== SM 37:2;O2 ==

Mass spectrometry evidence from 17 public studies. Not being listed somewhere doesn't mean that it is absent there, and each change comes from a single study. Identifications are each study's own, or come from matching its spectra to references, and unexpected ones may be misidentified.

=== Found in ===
blood plasma (Mus musculus) | 3 studies
left ventricle (Homo sapiens) | 2 studies
subcutaneous adipose tissue (Homo sapiens) | 1 study
visceral adipose tissue (Homo sapiens) | 1 study
superior frontal grey matter (Homo sapiens) | 1 study
superior frontal white matter (Homo sapiens) | 1 study
superior parietal grey matter (Homo sapiens) | 1 study
superior parietal white matter (Homo sapiens) | 1 study
blood plasma (Homo sapiens) | 1 study
aortic valve (Homo sapiens) | 1 study
blood (Homo sapiens) | 1 study
HT-1080 cells (Homo sapiens) | 1 study
heart (Mus musculus) | 1 study
kidney (Mus musculus) | 1 study
lung (Mus musculus) | 1 study
heart ventricle (Mus musculus) | 1 study
bone marrow-derived macrophages (Mus musculus) | 1 study
blood serum (Rattus norvegicus) | 1 study

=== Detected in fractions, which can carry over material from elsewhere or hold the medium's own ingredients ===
skeletal muscle, mitochondria (Homo sapiens) | 1 study
heart, mitochondria (Mus musculus) | 1 study
kidney cortex, mitochondria (Rattus norvegicus) | 1 study

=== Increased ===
fibrotic vs mildly diseased section, in tricuspid aortic valve tissue from female patients with fibro-calcific aortic valve disease: 2.2x (n=6)
calcific vs mildly diseased section, in tricuspid aortic valve tissue from female patients with fibro-calcific aortic valve disease: 2.5x (n=6)
calcific vs mildly diseased section, in tricuspid aortic valve tissue from male patients with fibro-calcific aortic valve disease: 1.6x (n=8)
calcific vs mildly diseased section, in bicuspid aortic valve tissue from male patients with fibro-calcific aortic valve disease: 1.7x (n=4)
alkylglycerol diet vs standard chow, in dilated cardiomyopathy, in ventricles of 26-week-old female mice: 5.4x (n=7)
alkylglycerol diet vs standard chow, in non-transgenic mice, in ventricles of 26-week-old female mice: 10x (n=11)
alkylglycerol diet vs standard chow, in dilated cardiomyopathy, in ventricles of 26-week-old male mice: 10x (n=8)
alkylglycerol diet vs standard chow, in non-transgenic mice, in ventricles of 26-week-old male mice: 15x (n=7)

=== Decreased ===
LPS plus IFNγ vs untreated, in bone marrow-derived macrophages from mice: 1.8x (n=4)